czcC (Outer membrane protein CzcC), Pseudomonas aeruginosa [Q9I0W0]

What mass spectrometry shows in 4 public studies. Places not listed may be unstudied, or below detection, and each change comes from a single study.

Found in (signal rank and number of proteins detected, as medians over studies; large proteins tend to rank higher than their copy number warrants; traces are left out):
cultured cells (Pseudomonas aeruginosa with Pseudomonas phage WCHPA-P1): rank 300 of 3400 (1 study)

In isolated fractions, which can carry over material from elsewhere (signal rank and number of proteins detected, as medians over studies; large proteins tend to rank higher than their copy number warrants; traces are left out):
cultured cells, membranes: rank 92 of 430 (1 study)

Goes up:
nutrient-replete growth vs 48 h nitrogen starvation [Pseudomonas aeruginosa UCBPP-PA14 cells in MOPS minimal medium]: 11x (n=4)

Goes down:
oxaborole-resistant mutant 10 vs wild type [Pseudomonas aeruginosa cultured in LB medium to early stationary phase]: 1.6x (n=4)